**Guanidinoacetic acid**

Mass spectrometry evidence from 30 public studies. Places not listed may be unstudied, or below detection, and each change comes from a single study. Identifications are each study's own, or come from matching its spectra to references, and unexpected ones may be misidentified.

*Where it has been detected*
  blood plasma (Mus musculus) | 3 studies
  blood plasma (Homo sapiens) | 2 studies
  liver (Mus musculus) | 2 studies
  heart (Mus musculus) | 2 studies
  whole animal (Aphaenogaster picea) | 1 study
  uterine fluid (Bos taurus) | 1 study
  blood serum (Canis lupus familiaris) | 1 study
  brain (Danio rerio) | 1 study
  eye (Danio rerio) | 1 study
  fin (Danio rerio) | 1 study
  heart (Danio rerio) | 1 study
  intestine (Danio rerio) | 1 study
  liver (Danio rerio) | 1 study
  muscle (Danio rerio) | 1 study
  blood serum (Danio rerio) | 1 study
  pancreas (Homo sapiens) | 1 study
  blood serum (Homo sapiens) | 1 study
  breast milk (Homo sapiens) | 1 study
  feces (Homo sapiens) | 1 study
  thyroid (Homo sapiens) | 1 study
  amniotic fluid (Homo sapiens) | 1 study
  HEK293 cells (Homo sapiens) | 1 study
  left ventricle (Homo sapiens) | 1 study
  right atrium (Homo sapiens) | 1 study
  right ventricle (Homo sapiens) | 1 study
  hypothalamus (Mus musculus) | 1 study
  nucleus accumbens (Mus musculus) | 1 study
  kidney cortex (Mus musculus) | 1 study
  urine (Mus musculus) | 1 study
  urine (Mus musculus with Bacteroides thetaiotaomicron with Collinsella aerofaciens with Eubacterium rectale with Parabacteroides distasonis with Edwardsiella tarda) | 1 study
  urine (Mus musculus with Bacteroides thetaiotaomicron with Collinsella aerofaciens with Eubacterium rectale with Parabacteroides distasonis with Edwardsiella tarda with Clostridium sporogenes) | 1 study
  urine (Mus musculus with Bacteroides thetaiotaomicron) | 1 study
  urine (Mus musculus with Clostridium sporogenes) | 1 study
  urine (Mus musculus with Anaerostipes sp.) | 1 study
  urine (Mus musculus with Citrobacter portucalensis) | 1 study
  hypothalamus neurons (Mus musculus) | 1 study
  extraocular muscle (Mus musculus) | 1 study
  quadriceps muscle (Mus musculus) | 1 study
  kidney (Mus musculus) | 1 study
  feces (Mus musculus) | 1 study
  splenic Tfh cells (Mus musculus) | 1 study
  brain (Rattus norvegicus) | 1 study
  liver (Rattus norvegicus) | 1 study

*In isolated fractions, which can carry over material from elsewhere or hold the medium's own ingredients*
  breast milk, fat fraction (Homo sapiens) | 1 study
  breast milk, skim fraction (Homo sapiens) | 1 study
  culture medium (Homo sapiens) | 1 study
  cultured cells, culture medium (Veillonella parvula) | 1 study

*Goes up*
  Citrobacter rodentium infection vs untreated, in Acod1-/- mice [colon tissue of adult Acod1-/- C57BL/6 mice]: 1.8-fold (n=5)
  medium conditioned 24 h by pulmonary artery smooth muscle cells vs fresh growth medium [complete vascular smooth muscle cell growth medium vs complete vascular smooth muscle cell growth medium, not exposed to cells]: 2-fold (n=3)

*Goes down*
  5 mM N-methyl-arginine vs PBS vehicle, in sgTomato control cells [human HEK293 cells grown in DMEM with 10% dialyzed FBS]: 2.2-fold (n=4)
  10 mM N-methyl-arginine vs PBS vehicle, in sgTomato control cells [human HEK293 cells grown in DMEM with 10% dialyzed FBS]: 5.5-fold (n=3)
  20 mM N-methyl-arginine vs PBS vehicle, in sgTomato control cells [human HEK293 cells grown in DMEM with 10% dialyzed FBS]: 9.6-fold (n=3)
  5 mM N-methyl-arginine vs PBS vehicle, in ALDH7A1 knockout cells [human HEK293 cells grown in DMEM with 10% dialyzed FBS]: 1.9-fold (n=3); this study has 2 more such comparisons